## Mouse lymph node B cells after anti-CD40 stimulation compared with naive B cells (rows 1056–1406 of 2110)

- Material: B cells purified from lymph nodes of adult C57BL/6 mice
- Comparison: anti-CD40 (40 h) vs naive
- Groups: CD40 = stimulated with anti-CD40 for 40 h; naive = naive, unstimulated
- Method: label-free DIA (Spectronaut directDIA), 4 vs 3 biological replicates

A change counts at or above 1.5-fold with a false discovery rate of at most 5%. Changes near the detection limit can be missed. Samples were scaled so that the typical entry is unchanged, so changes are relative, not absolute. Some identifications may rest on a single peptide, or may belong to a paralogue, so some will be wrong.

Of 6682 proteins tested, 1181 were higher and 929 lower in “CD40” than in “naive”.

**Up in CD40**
gene	accession	factor	same_direction_in
Fasn	P19096	2.1x	4/4
Txndc16	Q7TN22	2.1x	4/4
Ccdc174	Q3U155	2.1x	4/4
Larp4b	Q6A0A2	2.1x	4/4
Slc29a3	Q99P65	2.1x	4/4
Mettl15	Q9DCL4	2.1x	4/4
H2-Aa	P14434	2.1x	4/4
Esf1	Q3V1V3	2.1x	4/4
Polr1e	Q8K202	2.1x	4/4
Rab8b	P61028	2.1x	4/4
Trim32	Q8CH72	2.1x	4/4
Nfkb2	Q9WTK5	2.1x	4/4
Man1a2	P39098	2.1x	4/4
Impdh2	P24547	2.1x	4/4
Alb	P07724	2.1x	4/4
Paics	Q9DCL9	2.1x	4/4
Snn	P61807	2.1x	4/4
Itih2	Q61703	2.1x	4/4
Gtf2e2	Q9D902	2.1x	4/4
Etf1	Q8BWY3	2.1x	4/4
Cad	B2RQC6	2.1x	4/4
Uck2	Q99PM9	2.1x	4/4
Cd40	P27512	2.1x	4/4
Gfm1	Q8K0D5	2.1x	4/4
Slc4a2	P13808	2.1x	4/4
Ogfr	Q99PG2	2.1x	4/4
Eef1a1	P10126	2.1x	4/4
Mrps35	Q8BJZ4	2.1x	4/4
Atp1a1	Q8VDN2	2.1x	4/4
Mrm3	Q5ND52	2.1x	4/4
Rpl17	Q9CPR4	2.1x	4/4
Stambp	Q9CQ26	2.1x	4/4
Ezh2	Q61188	2.1x	4/4
Rpl8	P62918	2.1x	4/4
Tmem30a	Q8VEK0	2.1x	4/4
Cox16	Q9CR63	2.1x	4/4
Eya3	P97480	2.1x	4/4
Erc1	Q99MI1	2.1x	4/4
Psap	Q61207	2.1x	4/4
H2-K1	P01901	2.1x	4/4
Noc3l	Q8VI84	2.1x	4/4
Slc22a12	Q8CFZ5	2.1x	4/4
Colgalt1	Q8K297	2.1x	4/4
Renbp	P82343	2x	4/4
Pdcd11	Q6NS46	2x	4/4
Higd1a	Q9JLR9	2x	4/4
Lsm12	Q9D0R8	2x	4/4
Eif4enif1	Q9EST3	2x	4/4
Ankle2	Q6P1H6	2x	4/4
Eif5b	Q05D44	2x	4/4
Rps2	P25444	2x	4/4
Nfkbid	Q2TB02	2x	4/4
Egr3	P43300	2x	4/4
Pip5k1c	O70161	2x	4/4
Vti1a	O89116	2x	4/4
Mkln1	O89050	2x	4/4
Ogfod1	Q3U0K8	2x	4/4
Rps19	Q9CZX8	2x	4/4
Metap1	Q8BP48	2x	4/4
Caprin1	Q60865	2x	4/4
Pa2g4	P50580	2x	4/4
Ndufaf1	Q9CWX2	2x	4/4
Eif2s2	Q99L45	2x	4/4
Psme3	P61290	2x	4/4
Fubp3	A2AJ72	2x	4/4
Shmt2	Q9CZN7	2x	4/4
Grwd1	Q810D6	2x	4/4
Synj2bp	Q9D6K5	2x	4/4
H2-Ab1	P14483	2x	4/4
Cox15	Q8BJ03	2x	4/4
Rpl35	Q6ZWV7	2x	4/4
Eif4a1	P60843	2x	4/4
Thy1	P01831	2x	4/4
Gfpt1	P47856	2x	4/4
Hsp90ab1	P11499	2x	4/4
H2-T23	P06339	2x	4/4
Aamp	J3QN89	2x	4/4
Ctss	O70370	2x	4/4
Psmg2	Q9EST4	2x	4/4
Rnf220	Q6PDX6	2x	4/4
Rabepk	Q8VCH5	2x	4/4
Fastkd2	Q922E6	2x	4/4
Spn	P15702	2x	4/4
Polr3d	Q91WD1	2x	4/4
Nol11	Q8BJW5	2x	4/4
Ubn2	Q80WC1	2x	4/4
Dnase2	P56542	2x	4/4
Nufip2	Q5F2E7	2x	4/4
Tefm	Q5SSK3	1.9x	3/3
Tmem179b	Q9CY24	1.9x	4/4
Naa25	Q8BWZ3	1.9x	4/4
Amfr	Q9R049	1.9x	4/4
Zranb2	Q9R020	1.9x	4/4
Ube2k	P61087	1.9x	4/4
Mthfsd	Q3URQ7	1.9x	4/4
Sqstm1	Q64337	1.9x	4/4
Exoc6b	A6H5Z3	1.9x	4/4
Gnl3	Q8CI11	1.9x	4/4
Ccdc97	Q9DBT3	1.9x	4/4
Rps6	P62754	1.9x	4/4
Eral1	Q9CZU4	1.9x	4/4
Ptpra	P18052	1.9x	4/4
Gaa	P70699	1.9x	4/4
Eif4g1	Q6NZJ6	1.9x	4/4
Trafd1	Q3UDK1	1.9x	4/4
Sumo2	P61957	1.9x	4/4
Swap70	Q6A028	1.9x	4/4
Atpaf2	Q91YY4	1.9x	4/4
Rpl31	P62900	1.9x	4/4
Rbis	Q0VG62	1.9x	4/4
Ctps1	P70698	1.9x	4/4
Hbs1l	Q69ZS7	1.9x	4/4
Eif3g	Q9Z1D1	1.9x	4/4
Utp20	Q5XG71	1.9x	4/4
Dvl2	Q60838	1.9x	4/4
Mrpl32	Q9DCI9	1.9x	4/4
Phax	Q9JJT9	1.9x	4/4
Kifbp	Q6ZPU9	1.9x	4/4
Dcakd	Q8BHC4	1.9x	4/4
Ormdl1	Q921I0	1.9x	4/4
Il2rg	P34902	1.9x	4/4
Hsd17b7	O88736	1.9x	4/4
Ndufs4	Q9CXZ1	1.9x	4/4
Riok1	Q922Q2	1.9x	4/4
Plaur	P35456	1.9x	4/4
Prim1	P20664	1.9x	4/4
Cmss1	Q9CZT6	1.9x	4/4
Iars1	Q8BU30	1.9x	4/4
Hspa9	P38647	1.9x	4/4
Mbnl3	Q8R003	1.9x	4/4
Tmem9b	Q9JJR8	1.9x	4/4
Mrps22	Q9CXW2	1.9x	4/4
Arl3	Q9WUL7	1.9x	4/4
Fam177a1	Q8BR63	1.9x	4/4
Polr3h	Q9D2C6	1.9x	4/4
Cep57	Q8CEE0	1.9x	4/4
Rabggtb	P53612	1.9x	4/4
Pld3	O35405	1.9x	4/4
Eef1g	Q9D8N0	1.9x	4/4
Stat4	P42228	1.9x	4/4
Ube2r2	Q6ZWZ2	1.9x	4/4
Nfu1	Q9QZ23	1.9x	4/4
Lamp2	P17047	1.9x	4/4
Polr1g	Q76KJ5	1.9x	4/4
Rnf126	Q91YL2	1.9x	4/4
Top2a	Q01320	1.9x	4/4
Tma16	Q9CR02	1.9x	4/4
Tcf3	P15806	1.9x	4/4
Rpl27	P61358	1.9x	4/4
Rpsa	P14206	1.9x	4/4
Ogfod3	Q9D136	1.9x	4/4
Clasp1	Q80TV8	1.9x	4/4
Pros1	Q08761	1.9x	3/3
Pcyt2	Q922E4	1.9x	4/4
Itgal	P24063	1.9x	4/4
Mrpl34	Q99N91	1.9x	4/4
Strap	Q9Z1Z2	1.9x	4/4
Nudt9	Q8BVU5	1.9x	4/4
Ttc9c	Q810A3	1.9x	4/4
Clic4	Q9QYB1	1.9x	4/4
Hdlbp	Q8VDJ3	1.9x	4/4
Cnbp	P53996	1.9x	4/4
Dip2b	Q3UH60	1.9x	4/4
Bms1	Q6PGF5	1.9x	4/4
Dgcr8	Q9EQM6	1.8x	4/4
Spen	Q62504	1.8x	4/4
Mrpl58	Q8R035	1.8x	4/4
Naa16	Q9DBB4	1.8x	4/4
Nmt1	O70310	1.8x	4/4
Cdc37	Q61081	1.8x	4/4
Rps28	P62858	1.8x	4/4
Irf2bp2	E9Q1P8	1.8x	4/4
Dync1li2	Q6PDL0	1.8x	4/4
Nsdhl	Q9R1J0	1.8x	4/4
Akap12	Q9WTQ5	1.8x	4/4

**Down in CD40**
symbol	protein_id	factor	same_direction_in
Isg15	Q64339	2x	4/4
Tmsb10	Q6ZWY8	2x	4/4
Mfn2	Q80U63	2x	4/4
Elof1	P60003	2x	4/4
B2m	P01887	2x	4/4
Limk2	O54785	2x	4/4
Fbxo7	Q3U7U3	2x	4/4
Epc2	Q8C0I4	1.9x	4/4
Ap5m1	Q8BJ63	1.9x	4/4
Hck	P08103	1.9x	4/4
Apip	Q9WVQ5	1.9x	4/4
Rigi	Q6Q899	1.9x	4/4
Timm9	Q9WV98	1.9x	4/4
Shoc2	O88520	1.9x	4/4
Arl14ep	Q8BIX3	1.9x	4/4
Uckl1	Q91YL3	1.9x	4/4
Pds5b	Q4VA53	1.9x	4/4
Rgs14	P97492	1.9x	4/4
RtcA	Q9D7H3	1.9x	4/4
Nceh1	Q8BLF1	1.9x	4/4
Fth1	P09528	1.9x	4/4
Tada2b	D3Z4Z0	1.9x	4/4
Anapc11	Q9CPX9	1.9x	4/4
Stard10	Q9JMD3	1.9x	4/4
Ipo13	Q8K0C1	1.9x	4/4
Atp6ap2	Q9CYN9	1.9x	4/4
Gimap7	Q8R379	1.9x	4/4
Rbm15b	Q6PHZ5	1.9x	4/4
Patz1	Q5NBY9	1.9x	4/4
Cdipt	Q8VDP6	1.9x	4/4
Rassf5	Q5EBH1	1.9x	4/4
Picalm	Q7M6Y3	1.9x	4/4
Abr	Q5SSL4	1.9x	4/4
Pnpla7	A2AJ88	1.9x	4/4
Abhd16a	Q9Z1Q2	1.9x	4/4
Mospd2	Q9CWP6	1.9x	4/4
Trabd	Q99JY4	1.9x	4/4
Pcyox1	Q9CQF9	1.9x	4/4
Neil1	Q8K4Q6	1.9x	4/4
Sgpp1	Q9JI99	1.9x	4/4
Cep68	Q8C0D9	1.9x	4/4
Q8BGC1	Q8BGC1	1.9x	2/2
Dxo	O70348	1.9x	4/4
Amacr	O09174	1.9x	4/4
Iqgap3	B9EKT6	1.9x	4/4
Spice1	Q8C804	1.9x	4/4
Card6	E9PWH2	1.9x	4/4
Runx1	Q03347	1.9x	4/4
Pitpnm1	O35954	1.9x	4/4
Mcrs1	Q99L90	1.9x	4/4
Rpain	Q9CWY9	1.9x	4/4
Pcnt	P48725	1.9x	4/4
Rdh12	Q8BYK4	1.9x	4/4
Dck	P43346	1.9x	4/4
Zc3h3	Q8CHP0	1.9x	4/4
Uros	P51163	1.9x	4/4
Aldh3a2	P47740	1.9x	4/4
Polr3k	Q9CQZ7	1.9x	4/4
Dffa	O54786	1.9x	4/4
Cmpk2	Q3U5Q7	1.9x	4/4
Dus3l	Q91XI1	1.9x	4/4
Taf2	Q8C176	1.9x	4/4
Ccnl1	Q52KE7	1.9x	4/4
Itpr3	P70227	1.9x	4/4
Lsm3	P62311	1.9x	4/4
Aplf	Q9D842	1.9x	4/4
Lsm7	Q9CQQ8	1.9x	4/4
Scnm1	Q8K136	1.9x	4/4
Gimap1	P70224	1.9x	4/4
Mcat	Q8R3F5	1.9x	4/4
Wdr11	Q8K1X1	1.9x	4/4
Surf4	Q64310	1.9x	4/4
Fahd1	Q8R0F8	1.9x	4/4
Nanp	Q9CPT3	1.8x	4/4
Dctn3	Q9Z0Y1	1.8x	4/4
Pyhin1	Q8BV49	1.8x	4/4
Cab39l	Q9DB16	1.8x	4/4
Dgke	Q9R1C6	1.8x	4/4
Pibf1	E9Q6K3	1.8x	4/4
Dhx40	Q6PE54	1.8x	4/4
Pank2	Q7M753	1.8x	4/4
Map3k8	Q07174	1.8x	3/3
Dennd3	A2RT67	1.8x	4/4
Sin3b	Q62141	1.8x	4/4
Nbas	E9Q411	1.8x	4/4
Mlf2	Q99KX1	1.8x	4/4
Dhx58	Q99J87	1.8x	4/4
Rab33b	O35963	1.8x	4/4
Fadd	Q61160	1.8x	4/4
Ublcp1	Q8BGR9	1.8x	4/4
Zc3h7b	F8VPP8	1.8x	4/4
Cmtr1	Q9DBC3	1.8x	4/4
Nudt16	Q6P3D0	1.8x	4/4
Banp	Q8VBU8	1.8x	4/4
Zzef1	Q5SSH7	1.8x	4/4
Wdr81	Q5ND34	1.8x	4/4
Akap8l	Q9R0L7	1.8x	4/4
Fgd2	Q8BY35	1.8x	4/4
Ulk3	Q3U3Q1	1.8x	4/4
Esyt2	Q3TZZ7	1.8x	4/4
Chkb	O55229	1.8x	4/4
Xpnpep3	B7ZMP1	1.8x	4/4
Mgst3	Q9CPU4	1.8x	4/4
Hvcn1	Q3U2S8	1.8x	4/4
Commd8	Q9CZG3	1.8x	4/4
Lrrc41	Q8K1C9	1.8x	4/4
Jakmip1	Q8BVL9	1.8x	4/4
Nrf1	Q9WU00	1.8x	4/4
Ndufb4	Q9CQC7	1.8x	4/4
Eogt	Q8BYW9	1.8x	3/3
Tbc1d13	Q8R3D1	1.8x	4/4
Vps26c	O35075	1.8x	4/4
Sema4d	O09126	1.8x	4/4
Dusp3	Q9D7X3	1.8x	4/4
Mapk14	P47811	1.8x	4/4
Bltp2	Q5SYL3	1.8x	4/4
Map4k4	P97820	1.8x	4/4
Dhx34	Q9DBV3	1.8x	4/4
Ganc	Q8BVW0	1.8x	4/4
Lemd2	Q6DVA0	1.8x	4/4
Mccc2	Q3ULD5	1.8x	4/4
Faah	O08914	1.8x	4/4
Epc1	Q8C9X6	1.8x	4/4
Ints15	Q8BGA7	1.8x	4/4
Cybc1	Q3TYS2	1.8x	4/4
Kcnab2	P62482	1.8x	4/4
Tbc1d23	Q8K0F1	1.8x	4/4
Sergef	Q80YD6	1.8x	4/4
Dapk3	O54784	1.8x	4/4
Dnttip1	Q99LB0	1.8x	4/4
Pnkp	Q9JLV6	1.8x	4/4
Pphln1	Q8K2H1	1.8x	4/4
Cpt1a	P97742	1.8x	4/4
Dis3l	Q8C0S1	1.8x	4/4
Arap1	Q4LDD4	1.8x	4/4
Rasgrp2	Q9QUG9	1.8x	4/4
Irak3	Q8K4B2	1.8x	4/4
Arhgef11	Q68FM7	1.8x	4/4
Adss1	P28650	1.8x	4/4
Fam32a	Q9CR80	1.8x	4/4
Serpinb1a	Q9D154	1.8x	4/4
Znf263	Q8CF60	1.8x	4/4
Pde2a	Q922S4	1.8x	4/4
Ckap4	Q8BMK4	1.8x	4/4
Mphosph6	Q9D1Q1	1.8x	4/4
Abhd17b	Q7M759	1.8x	4/4
Arb2a	Q3TNH5	1.8x	4/4
Hsf1	P38532	1.8x	4/4
Syne2	Q6ZWQ0	1.8x	4/4
Acyp1	P56376	1.8x	4/4
Znf512	Q69Z99	1.8x	4/4
Meak7	Q8K0P3	1.8x	3/3
Prpf39	Q8K2Z2	1.8x	4/4
Ighmbp2	P40694	1.8x	3/3
Sord	Q64442	1.8x	4/4
Fcrla	Q920A9	1.8x	4/4
Trappc14	Q3UTZ3	1.8x	4/4
Srsf7	Q8BL97	1.8x	4/4
Ep400	Q8CHI8	1.8x	4/4
Smad4	P97471	1.8x	4/4
Samd9l	Q69Z37	1.7x	4/4
Ephx1	Q9D379	1.7x	4/4
Akr1e2	Q9DCT1	1.7x	4/4
Nt5dc1	Q8C5P5	1.7x	4/4
Camk2g	Q923T9	1.7x	4/4
Ndufa1	O35683	1.7x	4/4
Cltb	Q6IRU5	1.7x	4/4
Q9CRW3	Q9CRW3	1.7x	4/4
Sdf2	Q9DCT5	1.7x	4/4
Nek3	Q9R0A5	1.7x	4/4
Cnn2	Q08093	1.7x	4/4
Trappc13	Q3TIR1	1.7x	4/4
Pcif1	P59114	1.7x	4/4
Znf771	Q8BJ90	1.7x	4/4
Q9D937	Q9D937	1.7x	4/4
Zmynd8	A2A483	1.7x	4/4